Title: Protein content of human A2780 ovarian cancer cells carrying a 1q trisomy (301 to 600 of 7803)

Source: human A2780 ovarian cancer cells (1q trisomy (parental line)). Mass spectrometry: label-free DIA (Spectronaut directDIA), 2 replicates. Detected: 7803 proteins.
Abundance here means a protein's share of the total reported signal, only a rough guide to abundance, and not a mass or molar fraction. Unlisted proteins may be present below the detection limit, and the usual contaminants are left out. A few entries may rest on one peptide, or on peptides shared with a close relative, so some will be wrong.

Gene	Protein name	Amount (%)
VDAC2	Non-selective voltage-gated ion channel VDAC2	0.06
EIF2S3	Eukaryotic translation initiation factor 2 subunit 3	0.06
CTTN	Src substrate cortactin	0.06
EWSR1	RNA-binding protein EWS	0.059
TFRC	Transferrin receptor protein 1	0.059
HNRNPL	Heterogeneous nuclear ribonucleoprotein L	0.059
PDHA1	Pyruvate dehydrogenase E1 component subunit alpha, somatic form, mitochondrial	0.059
GAPDHS	Glyceraldehyde-3-phosphate dehydrogenase, testis-specific	0.058
RAB10	Ras-related protein Rab-10	0.058
CISD2	CDGSH iron-sulfur domain-containing protein 2	0.058
PGD	6-phosphogluconate dehydrogenase, decarboxylating	0.058
ATP5PO	ATP synthase peripheral stalk subunit OSCP, mitochondrial	0.057
CAD	Multifunctional protein CAD	0.057
LMNB2	Lamin-B2	0.057
HSPA1A/HSPA1B	Heat shock 70 kDa protein 1A	0.057
SNRPB	Small nuclear ribonucleoprotein-associated proteins B and B'	0.057
SSRP1	FACT complex subunit SSRP1	0.057
EIF3A	Eukaryotic translation initiation factor 3 subunit A	0.057
FKBP10	Peptidyl-prolyl cis-trans isomerase FKBP10	0.057
RAB7A	Ras-related protein Rab-7a	0.057
SKP1	S-phase kinase-associated protein 1	0.056
PCNA	Proliferating cell nuclear antigen	0.056
RAB11B	Ras-related protein Rab-11B	0.056
ARPC4	Actin-related protein 2/3 complex subunit 4	0.056
SNRNP70	U1 small nuclear ribonucleoprotein 70 kDa	0.055
YBX1	Y-box-binding protein 1	0.055
TKT	Transketolase	0.055
UBE2K	Ubiquitin-conjugating enzyme E2 K	0.055
RSL1D1	Ribosomal L1 domain-containing protein 1	0.055
SUB1	Activated RNA polymerase II transcriptional coactivator p15	0.055
MTHFD1	C-1-tetrahydrofolate synthase, cytoplasmic	0.055
PSMB2	Proteasome subunit beta type-2	0.055
SUPT16H	FACT complex subunit SPT16	0.054
GMPS	GMP synthase [glutamine-hydrolyzing]	0.054
HNRNPA0	Heterogeneous nuclear ribonucleoprotein A0	0.054
G3BP1	Ras GTPase-activating protein-binding protein 1	0.054
PAICS	Bifunctional phosphoribosylaminoimidazole carboxylase/phosphoribosylaminoimidazole succinocarboxamide synthetase	0.054
FLNA	Filamin-A	0.054
MCM4	DNA replication licensing factor MCM4	0.054
UBA2	SUMO-activating enzyme subunit 2	0.054
TUFM	Elongation factor Tu, mitochondrial	0.054
RPS27	Small ribosomal subunit protein eS27	0.054
PPP2CB	Serine/threonine-protein phosphatase 2A catalytic subunit beta isoform	0.054
PAFAH1B3	Platelet-activating factor acetylhydrolase IB subunit alpha1	0.054
CYCS	Cytochrome c	0.054
HSPH1	Heat shock protein 105 kDa	0.053
TARS1	Threonine--tRNA ligase 1, cytoplasmic	0.053
NACA	Nascent polypeptide-associated complex subunit alpha, muscle-specific form	0.053
SNRPD2	Small nuclear ribonucleoprotein Sm D2	0.053
CLIC1	Chloride intracellular channel protein 1	0.053
PUF60	Poly(U)-binding-splicing factor PUF60	0.053
SSBP1	Single-stranded DNA-binding protein, mitochondrial	0.053
MCM2	DNA replication licensing factor MCM2	0.053
RCC2	Protein RCC2	0.053
FUS	RNA-binding protein FUS	0.052
TXNDC5	Thioredoxin domain-containing protein 5	0.052
RPN1	Dolichyl-diphosphooligosaccharide--protein glycosyltransferase subunit 1	0.052
CDK1	Cyclin-dependent kinase 1	0.052
NAP1L4	Nucleosome assembly protein 1-like 4	0.052
NARS1	Asparagine--tRNA ligase, cytoplasmic	0.052
ARHGEF25	Rho guanine nucleotide exchange factor 25	0.052
HYOU1	Hypoxia up-regulated protein 1	0.052
RAP1B	Ras-related protein Rap-1b	0.052
ARMCX2	Armadillo repeat-containing X-linked protein 2	0.052
SNRPGP15/SNRPG	Putative small nuclear ribonucleoprotein G-like protein 15	0.052
RPL5	Large ribosomal subunit protein uL18	0.052
IGF2BP1	Insulin-like growth factor 2 mRNA-binding protein 1	0.051
EIF3E	Eukaryotic translation initiation factor 3 subunit E	0.051
COX4I1	Cytochrome c oxidase subunit 4 isoform 1, mitochondrial	0.051
ALYREF	THO complex subunit 4	0.051
UBE2D3/UBE2D2	Ubiquitin-conjugating enzyme E2 D3	0.051
SNU13	NHP2-like protein 1	0.051
PHGDH	D-3-phosphoglycerate dehydrogenase	0.05
SF3B3	Splicing factor 3B subunit 3	0.05
DAD1	Dolichyl-diphosphooligosaccharide--protein glycosyltransferase subunit DAD1	0.05
CACYBP	Calcyclin-binding protein	0.05
SLIRP	SRA stem-loop-interacting RNA-binding protein, mitochondrial	0.05
PABPC4	Polyadenylate-binding protein 4	0.05
TRAP1	Heat shock protein 75 kDa, mitochondrial	0.05
HNRNPR	Heterogeneous nuclear ribonucleoprotein R	0.05
EPRS1	Bifunctional glutamate/proline--tRNA ligase	0.05
CRABP2	Cellular retinoic acid-binding protein 2	0.05
APEX1	DNA repair nuclease/redox regulator APEX1	0.049
PSMA7	Proteasome subunit alpha type-7	0.049
EIF4A3	Eukaryotic initiation factor 4A-III	0.049
PSMC2	26S proteasome regulatory subunit 7	0.049
AKR1B1	Aldo-keto reductase family 1 member B1	0.049
HMGA2	High mobility group protein HMGI-C	0.049
UBE2L3	Ubiquitin-conjugating enzyme E2 L3	0.049
PRDX5	Peroxiredoxin-5, mitochondrial	0.049
RANBP1	Ran-specific GTPase-activating protein	0.049
U2AF2	Splicing factor U2AF 65 kDa subunit	0.048
PSMA5	Proteasome subunit alpha type-5	0.048
RPL21	Large ribosomal subunit protein eL21	0.048
MCM5	DNA replication licensing factor MCM5	0.048
PSMB6	Proteasome subunit beta type-6	0.048
SRM	Spermidine synthase	0.048
PSMA1	Proteasome subunit alpha type-1	0.048
CNDP2	Cytosolic non-specific dipeptidase	0.048
IMPDH2	Inosine-5'-monophosphate dehydrogenase 2	0.048
PLD3	5'-3' exonuclease PLD3	0.047
PGM2	Phosphopentomutase	0.047
KHDRBS1	KH domain-containing, RNA-binding, signal transduction-associated protein 1	0.047
RBM14	RNA-binding protein 14	0.047
UBE2O	(E3-independent) E2 ubiquitin-conjugating enzyme	0.047
DHX15	ATP-dependent RNA helicase DHX15	0.047
PARP1	Poly [ADP-ribose] polymerase 1	0.047
RUVBL1	RuvB-like 1	0.047
RCC1	Regulator of chromosome condensation	0.047
CALU	Calumenin	0.047
TBCA	Tubulin-specific chaperone A	0.047
GPI	Glucose-6-phosphate isomerase	0.047
EIF3C	Eukaryotic translation initiation factor 3 subunit C	0.047
PSMB1	Proteasome subunit beta type-1	0.046
PPP1CA	Serine/threonine-protein phosphatase PP1-alpha catalytic subunit	0.046
PSMA4	Proteasome subunit alpha type-4	0.046
THRAP3	Thyroid hormone receptor-associated protein 3	0.046
LAMP1	Lysosome-associated membrane glycoprotein 1	0.046
SSB	Lupus La protein	0.046
ACO2	Aconitate hydratase, mitochondrial	0.046
HDAC1	Histone deacetylase 1	0.046
YARS1	Tyrosine--tRNA ligase, cytoplasmic	0.046
SLC25A4	ADP/ATP translocase 1	0.045
ATIC	Bifunctional purine biosynthesis protein ATIC	0.045
NIPAL4	Magnesium transporter NIPA4	0.045
STOML2	Stomatin-like protein 2, mitochondrial	0.045
CPNE8	Copine-8	0.045
USP5	Ubiquitin carboxyl-terminal hydrolase 5	0.045
TEC	Tyrosine-protein kinase Tec	0.045
THAP4	Peroxynitrite isomerase THAP4	0.045
HINT1	Adenosine 5'-monophosphoramidase HINT1	0.044
ERP29	Endoplasmic reticulum resident protein 29	0.044
MCM7	DNA replication licensing factor MCM7	0.044
ACAT1	Acetyl-CoA acetyltransferase, mitochondrial	0.044
HMGB1	High mobility group protein B1	0.044
SARNP	SAP domain-containing ribonucleoprotein	0.044
TIMELESS	Protein timeless homolog	0.044
EIF3B	Eukaryotic translation initiation factor 3 subunit B	0.044
ETFB	Electron transfer flavoprotein subunit beta	0.044
CS	Citrate synthase, mitochondrial	0.044
PSMA6	Proteasome subunit alpha type-6	0.044
BANF1	Barrier-to-autointegration factor	0.044
RPL38	Large ribosomal subunit protein eL38	0.044
ERH	Enhancer of rudimentary homolog	0.043
EFCAB5	EF-hand calcium-binding domain-containing protein 5	0.043
UQCRFS1	Cytochrome b-c1 complex subunit Rieske, mitochondrial	0.043
ETFA	Electron transfer flavoprotein subunit alpha, mitochondrial	0.043
UCHL1	Ubiquitin carboxyl-terminal hydrolase isozyme L1	0.043
ACOT7	Cytosolic acyl coenzyme A thioester hydrolase	0.043
MAPK1IP1L	MAPK-interacting and spindle-stabilizing protein-like	0.043
PGAM5	Serine/threonine-protein phosphatase PGAM5, mitochondrial	0.043
PPP2R1A	Serine/threonine-protein phosphatase 2A 65 kDa regulatory subunit A alpha isoform	0.043
VMA21	Vacuolar ATPase assembly integral membrane protein VMA21	0.043
CYFIP1	Cytoplasmic FMR1-interacting protein 1	0.042
MCM6	DNA replication licensing factor MCM6	0.042
WDR1	WD repeat-containing protein 1	0.042
RRP1	Ribosomal RNA processing protein 1 homolog A	0.042
RUVBL2	RuvB-like 2	0.042
CHD4	Chromodomain-helicase-DNA-binding protein 4	0.042
PSMC4	26S proteasome regulatory subunit 6B	0.042
CDC37	Hsp90 co-chaperone Cdc37	0.042
PRPF19	Pre-mRNA-processing factor 19	0.042
RAB1B	Ras-related protein Rab-1B	0.042
TXNL1	Thioredoxin-like protein 1	0.042
PRKCSH	Glucosidase 2 subunit beta	0.042
DPYSL2	Dihydropyrimidinase-related protein 2	0.042
MYL6B	Myosin light chain 6B	0.042
VTA1	Vacuolar protein sorting-associated protein VTA1 homolog	0.042
JPT2	Jupiter microtubule associated homolog 2	0.042
IMMT	MICOS complex subunit MIC60	0.042
MAD2L1	Mitotic spindle assembly checkpoint protein MAD2A	0.042
FKBP3	Peptidyl-prolyl cis-trans isomerase FKBP3	0.041
LMAN2	Vesicular integral-membrane protein VIP36	0.041
BSG	Basigin	0.041
H2AC21	Histone H2A type 2-B	0.041
EIF4H	Eukaryotic translation initiation factor 4H	0.041
PSMD11	26S proteasome non-ATPase regulatory subunit 11	0.041
PSMC1	26S proteasome regulatory subunit 4	0.041
ANP32B	Acidic leucine-rich nuclear phosphoprotein 32 family member B	0.041
RPS17	Small ribosomal subunit protein eS17	0.041
ATP5F1C	ATP synthase F(1) complex subunit gamma, mitochondrial	0.041
PDIA4	Protein disulfide-isomerase A4	0.041
MARCKSL1	MARCKS-related protein	0.04
H2AZ1/H2AZ2	Histone H2A.Z	0.04
ATP5PB	ATP synthase peripheral stalk subunit b, mitochondrial	0.04
IPO7	Importin-7	0.04
TPD52L2	Tumor protein D54	0.04
CKAP4	Cytoskeleton-associated protein 4	0.04
GNB2	Guanine nucleotide-binding protein G(I)/G(S)/G(T) subunit beta-2	0.04
GOT1	Aspartate aminotransferase, cytoplasmic	0.04
TMX1	Thioredoxin-related transmembrane protein 1	0.04
ATP5MF	ATP synthase F(0) complex subunit f, mitochondrial	0.04
PSIP1	PC4 and SFRS1-interacting protein	0.04
TOP1	DNA topoisomerase 1	0.04
HNRNPAB	Heterogeneous nuclear ribonucleoprotein A/B	0.04
SLC25A6	ADP/ATP translocase 3	0.04
ACP1	Low molecular weight phosphotyrosine protein phosphatase	0.04
ETF1	Eukaryotic peptide chain release factor subunit 1	0.04
ESD	S-formylglutathione hydrolase	0.039
VPS35	Vacuolar protein sorting-associated protein 35	0.039
RPS27L	Ribosomal protein eS27-like	0.039
DARS1	Aspartate--tRNA ligase, cytoplasmic	0.039
ATP6V1B2	V-type proton ATPase subunit B, brain isoform	0.039
HDGFL2	Hepatoma-derived growth factor-related protein 2	0.039
PDHB	Pyruvate dehydrogenase E1 component subunit beta, mitochondrial	0.039
RPL32	Large ribosomal subunit protein eL32	0.039
S100A11	Protein S100-A11	0.039
HDLBP	Vigilin	0.038
SNRPE	Small nuclear ribonucleoprotein E	0.038
CKMT1A	Creatine kinase U-type, mitochondrial	0.038
DDX17	Probable ATP-dependent RNA helicase DDX17	0.038
RALY	RNA-binding protein Raly	0.038
COPA	Coatomer subunit alpha	0.038
GLO1	Lactoylglutathione lyase	0.038
BZW1	eIF5-mimic protein 2	0.038
IPO4	Importin-4	0.038
CSTB	Cystatin-B	0.038
NAXE	NAD(P)H-hydrate epimerase	0.038
PSMB5	Proteasome subunit beta type-5	0.038
YWHAH	14-3-3 protein eta	0.038
ATP5PD	ATP synthase peripheral stalk subunit d, mitochondrial	0.038
CAP1	Adenylyl cyclase-associated protein 1	0.038
SNRPA	U1 small nuclear ribonucleoprotein A	0.038
IDH2	Isocitrate dehydrogenase [NADP], mitochondrial	0.038
SRP9	Signal recognition particle 9 kDa protein	0.037
VRK1	Serine/threonine-protein kinase VRK1	0.037
JPT1	Jupiter microtubule associated homolog 1	0.037
EIF6	Eukaryotic translation initiation factor 6	0.037
HACD3	Very-long-chain (3R)-3-hydroxyacyl-CoA dehydratase 3	0.037
NUDT21	Cleavage and polyadenylation specificity factor subunit 5	0.037
OTUB1	Ubiquitin thioesterase OTUB1	0.037
SRCAP	Helicase SRCAP	0.037
S100A4	Protein S100-A4	0.037
COX5B	Cytochrome c oxidase subunit 5B, mitochondrial	0.037
HADHA	Trifunctional enzyme subunit alpha, mitochondrial	0.037
CFAP100	Cilia- and flagella-associated protein 100	0.037
DNAJA2	DnaJ homolog subfamily A member 2	0.037
PSMA2	Proteasome subunit alpha type-2	0.037
RAD23B	UV excision repair protein RAD23 homolog B	0.037
SPTAN1	Spectrin alpha chain, non-erythrocytic 1	0.037
NPEPPS	Puromycin-sensitive aminopeptidase	0.037
COPB2	Coatomer subunit beta'	0.037
HARS1	Histidine--tRNA ligase, cytoplasmic	0.037
RPS15	Small ribosomal subunit protein uS19	0.037
SLC25A11	Mitochondrial 2-oxoglutarate/malate carrier protein	0.036
TUBB6	Tubulin beta-6 chain	0.036
ATP5ME	ATP synthase F(0) complex subunit e, mitochondrial	0.036
CAPRIN1	Caprin-1	0.036
HNRNPF	Heterogeneous nuclear ribonucleoprotein F	0.036
HM13	Signal peptide peptidase	0.036
CCAR2	Cell cycle and apoptosis regulator protein 2	0.036
PDCD5	Programmed cell death protein 5	0.036
YWHAG	14-3-3 protein gamma	0.036
LSM3	U6 snRNA-associated Sm-like protein LSm3	0.036
MSH2	DNA mismatch repair protein Msh2	0.036
SAFB	Scaffold attachment factor B1	0.036
TOP2A	DNA topoisomerase 2-alpha	0.036
DAZAP1	DAZ-associated protein 1	0.036
CDC27	Cell division cycle protein 27 homolog	0.036
PSMC6	26S proteasome regulatory subunit 10B	0.036
SRP14	Signal recognition particle 14 kDa protein	0.036
PRPF8	Pre-mRNA-processing-splicing factor 8	0.036
ARCN1	Coatomer subunit delta	0.036
NAMPT	Nicotinamide phosphoribosyltransferase	0.035
DDB1	DNA damage-binding protein 1	0.035
SPTBN1	Spectrin beta chain, non-erythrocytic 1	0.035
C1orf167	Uncharacterized protein C1orf167	0.035
TPR	Nucleoprotein TPR	0.035
FEN1	Flap endonuclease 1	0.035
AP1M2	AP-1 complex subunit mu-2	0.035
CPD	Carboxypeptidase D	0.035
ACTN4	Alpha-actinin-4	0.035
SNRNP200	U5 small nuclear ribonucleoprotein 200 kDa helicase	0.035
ADSS2	Adenylosuccinate synthetase isozyme 2	0.034
NOP58	Nucleolar protein 58	0.034
GLRX3	Glutaredoxin-3	0.034
SLC3A2	Amino acid transporter heavy chain SLC3A2	0.034
ATAD3A	ATPase family AAA domain-containing protein 3A	0.034
USP14	Ubiquitin carboxyl-terminal hydrolase 14	0.034
MRPL12	Large ribosomal subunit protein bL12m	0.034
NSUN2	RNA cytosine C(5)-methyltransferase NSUN2	0.034
TIA1	Cytotoxic granule associated RNA binding protein TIA1	0.034
UBE2V2	Ubiquitin-conjugating enzyme E2 variant 2	0.034
PLS3	Plastin-3	0.034
RBM10	RNA-binding protein 10	0.034
UBE2M	NEDD8-conjugating enzyme Ubc12	0.034
TALDO1	Transaldolase	0.034
ATP1B3	Sodium/potassium-transporting ATPase subunit beta-3	0.034
TCEA1	Transcription elongation factor A protein 1	0.034
SSR4	Translocon-associated protein subunit delta	0.033
PRMT5	Protein arginine N-methyltransferase 5	0.033
FKBP4	Peptidyl-prolyl cis-trans isomerase FKBP4	0.033
RAB2A	Ras-related protein Rab-2A	0.033
SEC11A	Signal peptidase complex catalytic subunit SEC11A	0.033
VBP1	Prefoldin subunit 3	0.033
EIF3K	Eukaryotic translation initiation factor 3 subunit K	0.033
HNRNPUL2	Heterogeneous nuclear ribonucleoprotein U-like protein 2	0.033
TSPAN3	Tetraspanin-3	0.033
NUP93	Nuclear pore complex protein Nup93	0.033
LYPLA1	Acyl-protein thioesterase 1	0.033